# BANF1, Barrier-to-autointegration factor, Bos taurus

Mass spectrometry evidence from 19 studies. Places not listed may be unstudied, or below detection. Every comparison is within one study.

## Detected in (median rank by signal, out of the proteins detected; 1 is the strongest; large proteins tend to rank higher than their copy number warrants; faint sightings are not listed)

- anterior pituitary: no. 280 of 3800 (1 study)
- testis: no. 370 of 4400 (1 study)
- granulosa cells: no. 400 of 4100 (1 study)
- submandibular gland: no. 520 of 3100 (1 study)
- soft palate epithelial cells (Bos taurus with Foot-and-mouth disease virus): no. 520 of 2400 (1 study)
- sperm: no. 460 of 1700 (3 studies, 160 to 640)
- skeletal muscle: no. 360 of 940 (1 study)
- endometrial epithelial cells: no. 530 of 1700 (1 study)
- rumen wall: no. 310 of 560 (1 study)
- oocytes: no. 340 of 560 (1 study)
- liver: no. 470 of 720 (1 study)
- rumen epithelium: no. 1200 of 3000 (1 study)
- embryo: no. 930 of 1700 (1 study)
- arcuate nucleus: no. 2700 of 4300 (1 study)

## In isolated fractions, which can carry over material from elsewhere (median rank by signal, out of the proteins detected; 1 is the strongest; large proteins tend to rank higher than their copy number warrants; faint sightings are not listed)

- ovarian cortex, decellularized extracellular matrix: no. 9 of 1900 (1 study)
- oviduct, decellularized extracellular matrix: no. 18 of 2500 (1 study)
- endometrium, decellularized extracellular matrix: no. 16 of 1900 (1 study)
- ovarian medulla, decellularized extracellular matrix: no. 31 of 2200 (1 study)
- uterine fluid, extracellular vesicles: no. 450 of 2100 (1 study)
- heart, mitochondria: no. 580 of 3500 (1 study)

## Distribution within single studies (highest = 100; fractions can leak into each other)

- ovarian cortex decellularized extracellular matrix 100, oviduct decellularized extracellular matrix 44, endometrium decellularized extracellular matrix 18, ovarian medulla decellularized extracellular matrix 18

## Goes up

- estrous cycle day >18 vs day 13-17 (regression) — corpus luteum of German Fleckvieh dairy cows — 6.1× (n=8)
- pregnancy month >7 vs month 1-2 — corpus luteum of German Fleckvieh dairy cows — 1.7× (n=8)

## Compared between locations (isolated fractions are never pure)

- ovarian cortex vs ovarian medulla — Bos taurus decellularized extracellular matrix — 3.7× higher (n=10)